Proteins bound to K1-captured double-stranded RNA in RNase T1-treated human HEK293T cell lysate

HEK293T cell lysate was treated with RNase T1 before immunoprecipitation with the K1 anti-dsRNA antibody. RNase T1 cuts single-stranded RNA after unpaired guanosines and leaves base-paired regions intact. Removing single-stranded RNA is meant to drop proteins bound only to single-stranded stretches, so that what remains reflects binding to duplexes. Bound proteins were compared with those from control beads.

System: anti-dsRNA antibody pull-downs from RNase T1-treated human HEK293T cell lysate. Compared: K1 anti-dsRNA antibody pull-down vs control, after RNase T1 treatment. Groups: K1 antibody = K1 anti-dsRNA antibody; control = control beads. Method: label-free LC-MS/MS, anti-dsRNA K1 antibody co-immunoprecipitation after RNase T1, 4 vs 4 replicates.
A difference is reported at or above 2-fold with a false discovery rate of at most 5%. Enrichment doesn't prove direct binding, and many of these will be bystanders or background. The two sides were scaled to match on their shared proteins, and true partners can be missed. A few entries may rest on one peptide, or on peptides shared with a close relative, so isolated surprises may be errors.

Of 2076 proteins compared, 207 were enriched.

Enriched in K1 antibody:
Gene	Name	Fold	Same direction in
ADAR	Double-stranded RNA-specific adenosine deaminase	140×	4/4
PDCD11	Protein RRP5 homolog	50×	4/4
RBM34	RNA-binding protein 34	31×	4/4
NOP2	28S rRNA (cytosine(4447)-C(5))-methyltransferase	28×	4/4
GNL3	Guanine nucleotide-binding protein-like 3	24×	4/4
RPS15	Small ribosomal subunit protein uS19	23×	4/4
NMNAT1	Nicotinamide/nicotinic acid mononucleotide adenylyltransferase 1	18×	4/4
KNOP1	Lysine-rich nucleolar protein 1	18×	4/4
ABCF1	ATP-binding cassette sub-family F member 1	17×	4/4
RPS4X	Small ribosomal subunit protein eS4, X isoform	17×	4/4
DDX54	ATP-dependent RNA helicase DDX54	16×	4/4
FAM98B	Protein FAM98B	16×	4/4
RPS13	Small ribosomal subunit protein uS15	15×	4/4
RPF2	Ribosome production factor 2 homolog	14×	4/4
RPL7L1	Ribosomal protein uL30-like	14×	4/4
FTSJ3	pre-rRNA 2'-O-ribose RNA methyltransferase FTSJ3	14×	4/4
SNIP1	Smad nuclear-interacting protein 1	13×	4/4
RPL13	Large ribosomal subunit protein eL13	13×	4/4
RPL32	Large ribosomal subunit protein eL32	13×	4/4
RPS24	Small ribosomal subunit protein eS24	13×	4/4
MTDH	Protein LYRIC	12×	4/4
STAU1	Double-stranded RNA-binding protein Staufen homolog 1	12×	4/4
RPS10	Small ribosomal subunit protein eS10	12×	4/4
ELAVL1	ELAV-like protein 1	12×	4/4
RPS16	Small ribosomal subunit protein uS9	11×	4/4
ILF3	Interleukin enhancer-binding factor 3	11×	4/4
EXOSC10	Exosome complex component 10	11×	4/4
EIF2S3/EIF2S3B	Eukaryotic translation initiation factor 2 subunit 3	11×	4/4
DHX9	ATP-dependent RNA helicase A	9.9×	4/4
MYEF2	Myelin expression factor 2	9.6×	4/4
RPL8	Large ribosomal subunit protein uL2	9.5×	4/4
MOV10	Helicase MOV-10	9.5×	4/4
EXOSC4	Exosome complex component RRP41	9.4×	4/4
LARP1	La-related protein 1	9.3×	4/4
HNRNPR	Heterogeneous nuclear ribonucleoprotein R	9.1×	4/4
RPL18A	Large ribosomal subunit protein eL20	8.6×	4/4
LSM11	U7 snRNA-associated Sm-like protein LSm11	8.4×	4/4
MAP7D1	MAP7 domain-containing protein 1	8.3×	4/4
PRKRA	Interferon-inducible double-stranded RNA-dependent protein kinase activator A	8.3×	4/4
RPL9	Large ribosomal subunit protein uL6	7.9×	4/4
VIRMA	Protein virilizer homolog	7.9×	4/4
TAF2	Transcription initiation factor TFIID subunit 2	7.8×	4/4
SUGP2	SURP and G-patch domain-containing protein 2	7.8×	4/4
RPS20	Small ribosomal subunit protein uS10	7.7×	4/4
DHX30	ATP-dependent RNA helicase DHX30	7.7×	4/4
DDX31	ATP-dependent DNA helicase DDX31	7.7×	4/4
RPS18	Small ribosomal subunit protein uS13	7.6×	4/4
RPL28	Large ribosomal subunit protein eL28	7.5×	4/4
PARP1	Poly [ADP-ribose] polymerase 1	7.5×	4/4
EXOSC2	Exosome complex component RRP4	7.4×	4/4
CBX4	E3 SUMO-protein ligase CBX4	7.3×	4/4
IGF2BP3	Insulin-like growth factor 2 mRNA-binding protein 3	7.1×	4/4
NKRF	NF-kappa-B-repressing factor	7.1×	4/4
ALYREF	THO complex subunit 4	7×	4/4
TSR1	Pre-rRNA-processing protein TSR1 homolog	6.8×	4/4
RPS3A	Small ribosomal subunit protein eS1	6.7×	4/4
HNRNPDL	Heterogeneous nuclear ribonucleoprotein D-like	6.6×	4/4
RPS14	Small ribosomal subunit protein uS11	6.6×	4/4
RPS11	Small ribosomal subunit protein uS17	6.6×	4/4
PRC1	Protein regulator of cytokinesis 1	6.6×	4/4
RPS19	Small ribosomal subunit protein eS19	6.3×	4/4
SURF6	Surfeit locus protein 6	6.2×	4/4
PELP1	Proline-, glutamic acid- and leucine-rich protein 1	6.2×	4/4
RPL11	Large ribosomal subunit protein uL5	6.1×	4/4
RPS15A	Small ribosomal subunit protein uS8	6×	4/4
RPS3	Small ribosomal subunit protein uS3	5.9×	4/4
RPS7	Small ribosomal subunit protein eS7	5.5×	4/4
POLR1A	DNA-directed RNA polymerase I subunit RPA1	5.3×	4/4
HNRNPU	Heterogeneous nuclear ribonucleoprotein U	5.2×	4/4
DNAJC9	DnaJ homolog subfamily C member 9	5.2×	4/4
RPL23	Large ribosomal subunit protein uL14	5.1×	4/4
AKAP17A	A-kinase anchor protein 17A	5×	4/4
FBL	rRNA 2'-O-methyltransferase fibrillarin	4.9×	4/4
HNRNPUL2	Heterogeneous nuclear ribonucleoprotein U-like protein 2	4.7×	4/4
RPL24	Large ribosomal subunit protein eL24	4.6×	4/4
EXOSC1	Exosome complex component CSL4	4.6×	4/4
PWP1	Periodic tryptophan protein 1 homolog	4.6×	4/4
RSL1D1	Ribosomal L1 domain-containing protein 1	4.6×	4/4
UPF3B	Regulator of nonsense transcripts 3B	4.5×	4/4
RPL22	Large ribosomal subunit protein eL22	4.5×	4/4
RPS2	Small ribosomal subunit protein uS5	4.5×	4/4
EIF5B	Eukaryotic translation initiation factor 5B	4.5×	4/4
GRWD1	Glutamate-rich WD repeat-containing protein 1	4.4×	4/4
CLASP1	CLIP-associating protein 1	4.1×	4/4
EXOSC7	Exosome complex component RRP42	4.1×	4/4
DDX21	Nucleolar RNA helicase 2	4.1×	4/4
CIRBP	Cold-inducible RNA-binding protein	4.1×	4/4
MYBBP1A	Myb-binding protein 1A	4×	4/4
RALY	RNA-binding protein Raly	4×	4/4
EXOSC5	Exosome complex component RRP46	4×	4/4
TOP1	DNA topoisomerase 1	4×	4/4
NPM1	Nucleophosmin	3.9×	4/4
LSM14A	Protein LSM14 homolog A	3.8×	4/4
HNRNPA0	Heterogeneous nuclear ribonucleoprotein A0	3.8×	4/4
C19orf47	Uncharacterized protein C19orf47	3.8×	4/4
FXR1	RNA-binding protein FXR1	3.7×	4/4
FXR2	RNA-binding protein FXR2	3.7×	4/4
RPS5	Small ribosomal subunit protein uS7	3.6×	4/4
PURA	Transcriptional activator protein Pur-alpha	3.6×	4/4
RFC4	Replication factor C subunit 4	3.6×	4/4
RBMX	RNA-binding motif protein, X chromosome	3.5×	4/4
PTBP1	Polypyrimidine tract-binding protein 1	3.5×	4/4
EIF2S1	Eukaryotic translation initiation factor 2 subunit 1	3.4×	4/4
XRN2	5'-3' exoribonuclease 2	3.4×	4/4
IGF2BP1	Insulin-like growth factor 2 mRNA-binding protein 1	3.4×	4/4
EWSR1	RNA-binding protein EWS	3.4×	4/4
SRPK1	SRSF protein kinase 1	3.3×	4/4
RPL5	Large ribosomal subunit protein uL18	3.2×	4/4
RPLP1	Large ribosomal subunit protein P1	3.2×	4/4
HNRNPM	Heterogeneous nuclear ribonucleoprotein M	3.2×	4/4
RPL10	Large ribosomal subunit protein uL16	3.1×	4/4
DHX36	ATP-dependent DNA/RNA helicase DHX36	3.1×	4/4
NOP9	Nucleolar protein 9	3.1×	4/4
ATXN2	Ataxin-2	3.1×	4/4
ILF2	Interleukin enhancer-binding factor 2	3.1×	4/4
ASPH	Aspartyl/asparaginyl beta-hydroxylase	3.1×	4/4
MYH9	Myosin-9	3.1×	4/4
ATAD3B	ATPase family AAA domain-containing protein 3B	3×	4/4
RPL10A	Large ribosomal subunit protein uL1	2.9×	4/4
DDX50	ATP-dependent RNA helicase DDX50	2.9×	4/4
RPL30	Large ribosomal subunit protein eL30	2.9×	4/4
RPS12	Small ribosomal subunit protein eS12	2.9×	4/4
HNRNPA3	Heterogeneous nuclear ribonucleoprotein A3	2.8×	4/4
FMR1	Fragile X messenger ribonucleoprotein 1	2.8×	4/4
ELOA	Elongin-A	2.8×	4/4
RPL18	Large ribosomal subunit protein eL18	2.7×	4/4
AFF4	AF4/FMR2 family member 4	2.7×	4/4
RPL19	Large ribosomal subunit protein eL19	2.7×	4/4
WBP11	WW domain-binding protein 11	2.7×	4/4
RPL13A	Large ribosomal subunit protein uL13	2.7×	4/4
RRP1B	Ribosomal RNA processing protein 1 homolog B	2.7×	4/4
RPS6	Small ribosomal subunit protein eS6	2.6×	4/4
PGAM5	Serine/threonine-protein phosphatase PGAM5, mitochondrial	2.6×	4/4
RPL12	Large ribosomal subunit protein uL11	2.5×	4/4
RBM42	RNA-binding protein 42	2.5×	4/4
EIF6	Eukaryotic translation initiation factor 6	2.5×	4/4
HNRNPC	Heterogeneous nuclear ribonucleoproteins C1/C2	2.4×	4/4
MMTAG2	Multiple myeloma tumor-associated protein 2	2.3×	4/4
RPS8	Small ribosomal subunit protein eS8	2.3×	4/4
SYNCRIP	Heterogeneous nuclear ribonucleoprotein Q	2.3×	4/4
RRP9	U3 small nucleolar RNA-interacting protein 2	2.2×	4/4
ZNF638	Zinc finger protein 638	2.2×	4/4
RPL7A	Large ribosomal subunit protein eL8	2.1×	4/4
RPL3	Large ribosomal subunit protein uL3	2.1×	4/4
PABPC4	Polyadenylate-binding protein 4	2.1×	4/4
RPL4	Large ribosomal subunit protein uL4	2×	4/4

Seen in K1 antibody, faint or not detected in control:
Gene	Protein	Replicates detected
RPL17	Large ribosomal subunit protein uL22	4/4
RBM28	RNA-binding protein 28	4/4
NVL	Nuclear valosin-containing protein-like	4/4
LYAR	Cell growth-regulating nucleolar protein	4/4
EBNA1BP2	Probable rRNA-processing protein EBP2	4/4
UPF1	Regulator of nonsense transcripts 1	4/4
NAT10	RNA cytidine acetyltransferase	4/4
GTPBP4	GTP-binding protein 4	4/4
DDX24	ATP-dependent RNA helicase DDX24	4/4
STAU2	Double-stranded RNA-binding protein Staufen homolog 2	4/4
NOC3L	Nucleolar complex protein 3 homolog	4/4
ZCCHC3	Zinc finger CCHC domain-containing protein 3	4/4
RRS1	Ribosome biogenesis regulatory protein homolog	4/4
YTHDC2	3'-5' RNA helicase YTHDC2	4/4
POLRMT	DNA-directed RNA polymerase, mitochondrial	4/4
RPS17	Small ribosomal subunit protein eS17	4/4
GTPBP1	GTP-binding protein 1	4/4
DDX18	ATP-dependent RNA helicase DDX18	4/4
GNL2	Nucleolar GTP-binding protein 2	4/4
MYH10	Myosin-10	4/4
UTP14A	U3 small nucleolar RNA-associated protein 14 homolog A	4/4
RRP12	RRP12-like protein	4/4
NIFK	MKI67 FHA domain-interacting nucleolar phosphoprotein	4/4
EIF2S2	Eukaryotic translation initiation factor 2 subunit 2	4/4
IGF2BP2	Insulin-like growth factor 2 mRNA-binding protein 2	4/4
NUSAP1	Nucleolar and spindle-associated protein 1	4/4
CEBPZ	CCAAT/enhancer-binding protein zeta	4/4
GNL3L	Guanine nucleotide-binding protein-like 3-like protein	4/4
RSBN1L	Lysine-specific demethylase RSBN1L	4/4
RPL31	Large ribosomal subunit protein eL31	4/4
HARS2	Histidine--tRNA ligase, mitochondrial	4/4
NOC2L	Nucleolar complex protein 2 homolog	4/4
NOL9	Polynucleotide 5'-hydroxyl-kinase NOL9	4/4
NOP14	Nucleolar protein 14	4/4
RPL26	Large ribosomal subunit protein uL24	4/4
RRP1	Ribosomal RNA processing protein 1 homolog A	4/4
RADX	RPA-related protein RADX	4/4
TBL3	Transducin beta-like protein 3	4/4
RRP8	Ribosomal RNA-processing protein 8	4/4
NOP53	Ribosome biogenesis protein NOP53	4/4
DHX57	Putative ATP-dependent RNA helicase DHX57	4/4
WDR36	WD repeat-containing protein 36	4/4
NOL6	Nucleolar protein 6	4/4
RPL35	Large ribosomal subunit protein uL29	4/4
RRBP1	Ribosome-binding protein 1	4/4
CCDC137	Coiled-coil domain-containing protein 137	4/4
EPRS1	Bifunctional glutamate/proline--tRNA ligase	4/4
PPAN	Suppressor of SWI4 1 homolog	4/4
TRMT1L	tRNA (guanine(27)-N(2))-dimethyltransferase	4/4
DDX56	Probable ATP-dependent RNA helicase DDX56	4/4
IARS1	Isoleucine--tRNA ligase, cytoplasmic	4/4
RFC1	Replication factor C subunit 1	4/4
NIP7	60S ribosome subunit biogenesis protein NIP7 homolog	4/4
MACROH2A1	Core histone macro-H2A.1	4/4
SRP14	Signal recognition particle 14 kDa protein	4/4
RPS27A	Ubiquitin-ribosomal protein eS31 fusion protein	4/4
CHLSN	Protein cholesin	4/4
MRPS22	Small ribosomal subunit protein mS22	4/4
ZNF346	Zinc finger protein 346	4/4
NSUN5	28S rRNA (cytosine-C(5))-methyltransferase	4/4
ZNF768	Zinc finger protein 768	4/4

The adenosine deaminase ADAR, which edits long duplexes, is the most strongly enriched protein, joined by other well-known dsRNA binders such as ILF3, DHX9, STAU1 and STAU2. Many small- and large-subunit ribosomal proteins and rRNA-processing factors (PDCD11, NOP2, GNL3, FTSJ3) are also enriched, probably because structured rRNA survives the digestion. Whole ribosomal particles can come down together, so not every ribosomal protein here need contact dsRNA directly.